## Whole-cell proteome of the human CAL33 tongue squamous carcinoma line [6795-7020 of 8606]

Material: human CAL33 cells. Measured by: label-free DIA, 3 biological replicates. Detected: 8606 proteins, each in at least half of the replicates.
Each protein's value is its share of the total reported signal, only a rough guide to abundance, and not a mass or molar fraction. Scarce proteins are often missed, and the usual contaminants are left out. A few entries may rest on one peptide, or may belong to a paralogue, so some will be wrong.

{"Rank": 6795, "Gene": "TATDN3", "Abundance (ppm)": 5.4}
{"Rank": 6796, "Gene": "C6orf89", "Abundance (ppm)": 5.4}
{"Rank": 6797, "Gene": "VASN", "Abundance (ppm)": 5.4}
{"Rank": 6798, "Gene": "TGFBRAP1", "Abundance (ppm)": 5.4}
{"Rank": 6799, "Gene": "BRAP", "Abundance (ppm)": 5.4}
{"Rank": 6800, "Gene": "GIMAP1", "Abundance (ppm)": 5.4}
{"Rank": 6801, "Gene": "ZC2HC1A", "Abundance (ppm)": 5.4}
{"Rank": 6802, "Gene": "STK11", "Abundance (ppm)": 5.4}
{"Rank": 6803, "Gene": "SLC9A6", "Abundance (ppm)": 5.4}
{"Rank": 6804, "Gene": "PJA2", "Abundance (ppm)": 5.4}
{"Rank": 6805, "Gene": "MADD", "Abundance (ppm)": 5.4}
{"Rank": 6806, "Gene": "WDCP", "Abundance (ppm)": 5.4}
{"Rank": 6807, "Gene": "WDR89", "Abundance (ppm)": 5.4}
{"Rank": 6808, "Gene": "MYO1G", "Abundance (ppm)": 5.3}
{"Rank": 6809, "Gene": "BAP1", "Abundance (ppm)": 5.3}
{"Rank": 6810, "Gene": "ARHGAP19", "Abundance (ppm)": 5.3}
{"Rank": 6811, "Gene": "PINX1", "Abundance (ppm)": 5.3}
{"Rank": 6812, "Gene": "SLIT2", "Abundance (ppm)": 5.3}
{"Rank": 6813, "Gene": "ZMIZ2", "Abundance (ppm)": 5.3}
{"Rank": 6814, "Gene": "MARK1", "Abundance (ppm)": 5.3}
{"Rank": 6815, "Gene": "SDHAF4", "Abundance (ppm)": 5.3}
{"Rank": 6816, "Gene": "TEFM", "Abundance (ppm)": 5.3}
{"Rank": 6817, "Gene": "TRPS1", "Abundance (ppm)": 5.3}
{"Rank": 6818, "Gene": "TMEM59", "Abundance (ppm)": 5.3}
{"Rank": 6819, "Gene": "KDM1B", "Abundance (ppm)": 5.3}
{"Rank": 6820, "Gene": "SLC25A19", "Abundance (ppm)": 5.3}
{"Rank": 6821, "Gene": "TSTD1", "Abundance (ppm)": 5.3}
{"Rank": 6822, "Gene": "CEP192", "Abundance (ppm)": 5.3}
{"Rank": 6823, "Gene": "PIK3CA", "Abundance (ppm)": 5.3}
{"Rank": 6824, "Gene": "FLCN", "Abundance (ppm)": 5.3}
{"Rank": 6825, "Gene": "DNAJC15", "Abundance (ppm)": 5.3}
{"Rank": 6826, "Gene": "LRR1", "Abundance (ppm)": 5.3}
{"Rank": 6827, "Gene": "ARG2", "Abundance (ppm)": 5.3}
{"Rank": 6828, "Gene": "GPD1L", "Abundance (ppm)": 5.3}
{"Rank": 6829, "Gene": "GALNT4", "Abundance (ppm)": 5.3}
{"Rank": 6830, "Gene": "BRSK2", "Abundance (ppm)": 5.3}
{"Rank": 6831, "Gene": "RASSF6", "Abundance (ppm)": 5.3}
{"Rank": 6832, "Gene": "CD3E", "Abundance (ppm)": 5.3}
{"Rank": 6833, "Gene": "GPATCH2", "Abundance (ppm)": 5.3}
{"Rank": 6834, "Gene": "MYBL2", "Abundance (ppm)": 5.3}
{"Rank": 6835, "Gene": "NARF", "Abundance (ppm)": 5.3}
{"Rank": 6836, "Gene": "NCF2", "Abundance (ppm)": 5.3}
{"Rank": 6837, "Gene": "CUEDC2", "Abundance (ppm)": 5.2}
{"Rank": 6838, "Gene": "TWNK", "Abundance (ppm)": 5.2}
{"Rank": 6839, "Gene": "TAF8", "Abundance (ppm)": 5.2}
{"Rank": 6840, "Gene": "CPNE8", "Abundance (ppm)": 5.2}
{"Rank": 6841, "Gene": "HECW2", "Abundance (ppm)": 5.2}
{"Rank": 6842, "Gene": "CARD6", "Abundance (ppm)": 5.2}
{"Rank": 6843, "Gene": "MBD1", "Abundance (ppm)": 5.2}
{"Rank": 6844, "Gene": "MFSD8", "Abundance (ppm)": 5.2}
{"Rank": 6845, "Gene": "WASHC2C", "Abundance (ppm)": 5.2}
{"Rank": 6846, "Gene": "LMBRD2", "Abundance (ppm)": 5.2}
{"Rank": 6847, "Gene": "SFT2D3", "Abundance (ppm)": 5.2}
{"Rank": 6848, "Gene": "RAD54L2", "Abundance (ppm)": 5.2}
{"Rank": 6849, "Gene": "CEP78", "Abundance (ppm)": 5.2}
{"Rank": 6850, "Gene": "NBDY", "Abundance (ppm)": 5.2}
{"Rank": 6851, "Gene": "CHSY1", "Abundance (ppm)": 5.2}
{"Rank": 6852, "Gene": "FAIM", "Abundance (ppm)": 5.2}
{"Rank": 6853, "Gene": "TRIM24", "Abundance (ppm)": 5.2}
{"Rank": 6854, "Gene": "INO80", "Abundance (ppm)": 5.2}
{"Rank": 6855, "Gene": "SENP5", "Abundance (ppm)": 5.2}
{"Rank": 6856, "Gene": "SRR", "Abundance (ppm)": 5.2}
{"Rank": 6857, "Gene": "KYAT1", "Abundance (ppm)": 5.2}
{"Rank": 6858, "Gene": "FAM241A", "Abundance (ppm)": 5.2}
{"Rank": 6859, "Gene": "B3GALT6", "Abundance (ppm)": 5.2}
{"Rank": 6860, "Gene": "PACS2", "Abundance (ppm)": 5.1}
{"Rank": 6861, "Gene": "TTYH3", "Abundance (ppm)": 5.1}
{"Rank": 6862, "Gene": "SUPT3H", "Abundance (ppm)": 5.1}
{"Rank": 6863, "Gene": "MIER3", "Abundance (ppm)": 5.1}
{"Rank": 6864, "Gene": "P3H2", "Abundance (ppm)": 5.1}
{"Rank": 6865, "Gene": "PANK1", "Abundance (ppm)": 5.1}
{"Rank": 6866, "Gene": "TAMM41", "Abundance (ppm)": 5.1}
{"Rank": 6867, "Gene": "MCRS1", "Abundance (ppm)": 5.1}
{"Rank": 6868, "Gene": "CRACD", "Abundance (ppm)": 5.1}
{"Rank": 6869, "Gene": "POMK", "Abundance (ppm)": 5.1}
{"Rank": 6870, "Gene": "REPIN1", "Abundance (ppm)": 5.1}
{"Rank": 6871, "Gene": "RRM2B", "Abundance (ppm)": 5.1}
{"Rank": 6872, "Gene": "TIMP1", "Abundance (ppm)": 5.1}
{"Rank": 6873, "Gene": "USP18", "Abundance (ppm)": 5.1}
{"Rank": 6874, "Gene": "DPH7", "Abundance (ppm)": 5.1}
{"Rank": 6875, "Gene": "INPP5B", "Abundance (ppm)": 5.1}
{"Rank": 6876, "Gene": "TGFBR1", "Abundance (ppm)": 5.1}
{"Rank": 6877, "Gene": "C2CD5", "Abundance (ppm)": 5.1}
{"Rank": 6878, "Gene": "ZBTB10", "Abundance (ppm)": 5.1}
{"Rank": 6879, "Gene": "NOTCH1", "Abundance (ppm)": 5.1}
{"Rank": 6880, "Gene": "ATXN7L3", "Abundance (ppm)": 5.1}
{"Rank": 6881, "Gene": "GTF3C6", "Abundance (ppm)": 5.1}
{"Rank": 6882, "Gene": "MAPDA", "Abundance (ppm)": 5}
{"Rank": 6883, "Gene": "PCYOX1L", "Abundance (ppm)": 5}
{"Rank": 6884, "Gene": "CBLC", "Abundance (ppm)": 5}
{"Rank": 6885, "Gene": "ARHGAP25", "Abundance (ppm)": 5}
{"Rank": 6886, "Gene": "IFT80", "Abundance (ppm)": 5}
{"Rank": 6887, "Gene": "RSBN1", "Abundance (ppm)": 5}
{"Rank": 6888, "Gene": "PRKCQ", "Abundance (ppm)": 5}
{"Rank": 6889, "Gene": "DCLK1", "Abundance (ppm)": 5}
{"Rank": 6890, "Gene": "SLC25A33", "Abundance (ppm)": 5}
{"Rank": 6891, "Gene": "CDH2", "Abundance (ppm)": 5}
{"Rank": 6892, "Gene": "KANSL1", "Abundance (ppm)": 5}
{"Rank": 6893, "Gene": "FBXW11", "Abundance (ppm)": 5}
{"Rank": 6894, "Gene": "CDK17", "Abundance (ppm)": 5}
{"Rank": 6895, "Gene": "ZNF595", "Abundance (ppm)": 5}
{"Rank": 6896, "Gene": "C18orf21", "Abundance (ppm)": 5}
{"Rank": 6897, "Gene": "E2F6", "Abundance (ppm)": 5}
{"Rank": 6898, "Gene": "TAF5L", "Abundance (ppm)": 5}
{"Rank": 6899, "Gene": "P3H4", "Abundance (ppm)": 5}
{"Rank": 6900, "Gene": "MGRN1", "Abundance (ppm)": 5}
{"Rank": 6901, "Gene": "NAT14", "Abundance (ppm)": 5}
{"Rank": 6902, "Gene": "DPH3", "Abundance (ppm)": 5}
{"Rank": 6903, "Gene": "ACTMAP", "Abundance (ppm)": 5}
{"Rank": 6904, "Gene": "PPP1R12B", "Abundance (ppm)": 5}
{"Rank": 6905, "Gene": "SHARPIN", "Abundance (ppm)": 5}
{"Rank": 6906, "Gene": "POFUT2", "Abundance (ppm)": 5}
{"Rank": 6907, "Gene": "ACSL6", "Abundance (ppm)": 5}
{"Rank": 6908, "Gene": "SZT2", "Abundance (ppm)": 5}
{"Rank": 6909, "Gene": "PHLDA3", "Abundance (ppm)": 5}
{"Rank": 6910, "Gene": "MAP2K5", "Abundance (ppm)": 4.9}
{"Rank": 6911, "Gene": "ARID3A", "Abundance (ppm)": 4.9}
{"Rank": 6912, "Gene": "MEF2D", "Abundance (ppm)": 4.9}
{"Rank": 6913, "Gene": "IFRD2", "Abundance (ppm)": 4.9}
{"Rank": 6914, "Gene": "KHNYN", "Abundance (ppm)": 4.9}
{"Rank": 6915, "Gene": "ZCCHC7", "Abundance (ppm)": 4.9}
{"Rank": 6916, "Gene": "FADS2", "Abundance (ppm)": 4.9}
{"Rank": 6917, "Gene": "DOCK6", "Abundance (ppm)": 4.9}
{"Rank": 6918, "Gene": "PRKRIP1", "Abundance (ppm)": 4.9}
{"Rank": 6919, "Gene": "MTHFSD", "Abundance (ppm)": 4.9}
{"Rank": 6920, "Gene": "PDE4DIP", "Abundance (ppm)": 4.9}
{"Rank": 6921, "Gene": "SMUG1", "Abundance (ppm)": 4.9}
{"Rank": 6922, "Gene": "GMIP", "Abundance (ppm)": 4.9}
{"Rank": 6923, "Gene": "BDH2", "Abundance (ppm)": 4.9}
{"Rank": 6924, "Gene": "MICAL2", "Abundance (ppm)": 4.9}
{"Rank": 6925, "Gene": "CACNA2D1", "Abundance (ppm)": 4.9}
{"Rank": 6926, "Gene": "ZNF24", "Abundance (ppm)": 4.9}
{"Rank": 6927, "Gene": "DGCR6/DGCR6L", "Abundance (ppm)": 4.9}
{"Rank": 6928, "Gene": "CENPT", "Abundance (ppm)": 4.9}
{"Rank": 6929, "Gene": "SUSD6", "Abundance (ppm)": 4.9}
{"Rank": 6930, "Gene": "COQ4", "Abundance (ppm)": 4.9}
{"Rank": 6931, "Gene": "CENPK", "Abundance (ppm)": 4.9}
{"Rank": 6932, "Gene": "RPP14", "Abundance (ppm)": 4.9}
{"Rank": 6933, "Gene": "RTL8C/RTL8A", "Abundance (ppm)": 4.9}
{"Rank": 6934, "Gene": "MCOLN1", "Abundance (ppm)": 4.9}
{"Rank": 6935, "Gene": "KLHL9", "Abundance (ppm)": 4.9}
{"Rank": 6936, "Gene": "ZER1", "Abundance (ppm)": 4.9}
{"Rank": 6937, "Gene": "SLC7A11", "Abundance (ppm)": 4.9}
{"Rank": 6938, "Gene": "ITGB1BP1", "Abundance (ppm)": 4.9}
{"Rank": 6939, "Gene": "CCDC91", "Abundance (ppm)": 4.9}
{"Rank": 6940, "Gene": "LZTR1", "Abundance (ppm)": 4.9}
{"Rank": 6941, "Gene": "ASB1", "Abundance (ppm)": 4.9}
{"Rank": 6942, "Gene": "SNAPC3", "Abundance (ppm)": 4.8}
{"Rank": 6943, "Gene": "MED9", "Abundance (ppm)": 4.8}
{"Rank": 6944, "Gene": "SFR1", "Abundance (ppm)": 4.8}
{"Rank": 6945, "Gene": "GPR108", "Abundance (ppm)": 4.8}
{"Rank": 6946, "Gene": "MPC1", "Abundance (ppm)": 4.8}
{"Rank": 6947, "Gene": "FST", "Abundance (ppm)": 4.8}
{"Rank": 6948, "Gene": "CEP250", "Abundance (ppm)": 4.8}
{"Rank": 6949, "Gene": "S100PBP", "Abundance (ppm)": 4.8}
{"Rank": 6950, "Gene": "ARHGEF5", "Abundance (ppm)": 4.8}
{"Rank": 6951, "Gene": "ASTE1", "Abundance (ppm)": 4.8}
{"Rank": 6952, "Gene": "HCLS1", "Abundance (ppm)": 4.8}
{"Rank": 6953, "Gene": "POGLUT2", "Abundance (ppm)": 4.8}
{"Rank": 6954, "Gene": "KAT14", "Abundance (ppm)": 4.8}
{"Rank": 6955, "Gene": "DSTYK", "Abundance (ppm)": 4.8}
{"Rank": 6956, "Gene": "CPTP", "Abundance (ppm)": 4.8}
{"Rank": 6957, "Gene": "FCSK", "Abundance (ppm)": 4.8}
{"Rank": 6958, "Gene": "CWF19L2", "Abundance (ppm)": 4.8}
{"Rank": 6959, "Gene": "MOB2", "Abundance (ppm)": 4.8}
{"Rank": 6960, "Gene": "R3HDM2", "Abundance (ppm)": 4.8}
{"Rank": 6961, "Gene": "RSAD2", "Abundance (ppm)": 4.8}
{"Rank": 6962, "Gene": "ANKH", "Abundance (ppm)": 4.8}
{"Rank": 6963, "Gene": "PTPN13", "Abundance (ppm)": 4.8}
{"Rank": 6964, "Gene": "SDHAF3", "Abundance (ppm)": 4.8}
{"Rank": 6965, "Gene": "CEP152", "Abundance (ppm)": 4.8}
{"Rank": 6966, "Gene": "NOCT", "Abundance (ppm)": 4.8}
{"Rank": 6967, "Gene": "CFI", "Abundance (ppm)": 4.8}
{"Rank": 6968, "Gene": "TRAF3IP1", "Abundance (ppm)": 4.8}
{"Rank": 6969, "Gene": "SSBP4", "Abundance (ppm)": 4.8}
{"Rank": 6970, "Gene": "HSD17B7", "Abundance (ppm)": 4.8}
{"Rank": 6971, "Gene": "TENT5C", "Abundance (ppm)": 4.8}
{"Rank": 6972, "Gene": "TGIF2", "Abundance (ppm)": 4.8}
{"Rank": 6973, "Gene": "UBA7", "Abundance (ppm)": 4.8}
{"Rank": 6974, "Gene": "MFSD5", "Abundance (ppm)": 4.8}
{"Rank": 6975, "Gene": "SH3TC1", "Abundance (ppm)": 4.8}
{"Rank": 6976, "Gene": "MUS81", "Abundance (ppm)": 4.8}
{"Rank": 6977, "Gene": "MYO5C", "Abundance (ppm)": 4.8}
{"Rank": 6978, "Gene": "ASNSD1", "Abundance (ppm)": 4.8}
{"Rank": 6979, "Gene": "FAAP100", "Abundance (ppm)": 4.8}
{"Rank": 6980, "Gene": "SKI", "Abundance (ppm)": 4.8}
{"Rank": 6981, "Gene": "BANP", "Abundance (ppm)": 4.8}
{"Rank": 6982, "Gene": "ATF2", "Abundance (ppm)": 4.7}
{"Rank": 6983, "Gene": "PAXIP1", "Abundance (ppm)": 4.7}
{"Rank": 6984, "Gene": "DUSP9", "Abundance (ppm)": 4.7}
{"Rank": 6985, "Gene": "AP1M2", "Abundance (ppm)": 4.7}
{"Rank": 6986, "Gene": "CLCN3", "Abundance (ppm)": 4.7}
{"Rank": 6987, "Gene": "RMI1", "Abundance (ppm)": 4.7}
{"Rank": 6988, "Gene": "PJA1", "Abundance (ppm)": 4.7}
{"Rank": 6989, "Gene": "FAM118A", "Abundance (ppm)": 4.7}
{"Rank": 6990, "Gene": "MED17", "Abundance (ppm)": 4.7}
{"Rank": 6991, "Gene": "BORCS6", "Abundance (ppm)": 4.7}
{"Rank": 6992, "Gene": "ZNF174", "Abundance (ppm)": 4.7}
{"Rank": 6993, "Gene": "IFRD1", "Abundance (ppm)": 4.7}
{"Rank": 6994, "Gene": "TPGS1", "Abundance (ppm)": 4.7}
{"Rank": 6995, "Gene": "TMEM50B", "Abundance (ppm)": 4.7}
{"Rank": 6996, "Gene": "ZNF581", "Abundance (ppm)": 4.7}
{"Rank": 6997, "Gene": "TBC1D4", "Abundance (ppm)": 4.7}
{"Rank": 6998, "Gene": "ICE2", "Abundance (ppm)": 4.7}
{"Rank": 6999, "Gene": "NEURL4", "Abundance (ppm)": 4.7}
{"Rank": 7000, "Gene": "LHPP", "Abundance (ppm)": 4.7}
{"Rank": 7001, "Gene": "IRF6", "Abundance (ppm)": 4.7}
{"Rank": 7002, "Gene": "SASS6", "Abundance (ppm)": 4.7}
{"Rank": 7003, "Gene": "DYNC2LI1", "Abundance (ppm)": 4.7}
{"Rank": 7004, "Gene": "KATNAL1", "Abundance (ppm)": 4.7}
{"Rank": 7005, "Gene": "SCYL3", "Abundance (ppm)": 4.7}
{"Rank": 7006, "Gene": "CFAP97", "Abundance (ppm)": 4.7}
{"Rank": 7007, "Gene": "HMOX1", "Abundance (ppm)": 4.7}
{"Rank": 7008, "Gene": "TRNAU1AP", "Abundance (ppm)": 4.7}
{"Rank": 7009, "Gene": "SSH1", "Abundance (ppm)": 4.7}
{"Rank": 7010, "Gene": "ZNF562", "Abundance (ppm)": 4.7}
{"Rank": 7011, "Gene": "CXXC1", "Abundance (ppm)": 4.7}
{"Rank": 7012, "Gene": "CAPS", "Abundance (ppm)": 4.7}
{"Rank": 7013, "Gene": "MLKL", "Abundance (ppm)": 4.6}
{"Rank": 7014, "Gene": "COL7A1", "Abundance (ppm)": 4.6}
{"Rank": 7015, "Gene": "ASPM", "Abundance (ppm)": 4.6}
{"Rank": 7016, "Gene": "SLC35F2", "Abundance (ppm)": 4.6}
{"Rank": 7017, "Gene": "GPX7", "Abundance (ppm)": 4.6}
{"Rank": 7018, "Gene": "PTPN21", "Abundance (ppm)": 4.6}
{"Rank": 7019, "Gene": "CLOCK", "Abundance (ppm)": 4.6}
{"Rank": 7020, "Gene": "JMY", "Abundance (ppm)": 4.6}